ArpC5-GFP interactors versus GFP alone in human hTERT-immortalized umbilical vein endothelial cells infected with Neisseria meningitidis

Neisseria meningitidis attaches to endothelial cells through type IV pili. It deforms the plasma membrane into tubular protrusions by a process called one-dimensional wetting, and actin then reorganizes beneath the bacterial colonies. ArpC5 belongs to the Arp2/3 complex, which builds branched actin networks. Infected endothelial cells expressing GFP-tagged ArpC5 or GFP alone were lysed and captured on anti-GFP beads to find proteins associated with ArpC5.

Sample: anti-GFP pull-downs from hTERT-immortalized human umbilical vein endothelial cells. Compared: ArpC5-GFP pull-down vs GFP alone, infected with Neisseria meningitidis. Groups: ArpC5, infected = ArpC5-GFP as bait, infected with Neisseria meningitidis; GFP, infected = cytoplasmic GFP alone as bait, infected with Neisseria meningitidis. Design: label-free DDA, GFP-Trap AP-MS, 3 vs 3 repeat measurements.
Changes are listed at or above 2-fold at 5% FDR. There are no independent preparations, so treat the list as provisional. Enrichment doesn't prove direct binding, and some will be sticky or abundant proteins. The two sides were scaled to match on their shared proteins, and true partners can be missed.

Of 189 proteins compared, 9 were enriched.

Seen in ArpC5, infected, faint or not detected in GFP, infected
- ACTR3 [P61158] — 3/3 replicates
- ARPC5 [O15511] — 3/3 replicates
- ARPC4 [P59998] — 3/3 replicates
- ACTR2 [P61160] — 3/3 replicates
- ARPC1B [O15143] — 3/3 replicates
- ARPC3 [O15145] — 3/3 replicates
- ARPC2 [O15144] — 3/3 replicates
- ARPC1A [Q92747] — 3/3 replicates
- CCT8 [P50990] — 3/3 replicates

The complete seven-subunit Arp2/3 complex was captured only with the ArpC5 bait, including both ARPC1A and ARPC1B isoforms. The chaperonin subunit CCT8 was also captured. The CCT chaperonin folds actin and actin-related proteins, but it could also be a general folding partner of the overexpressed bait.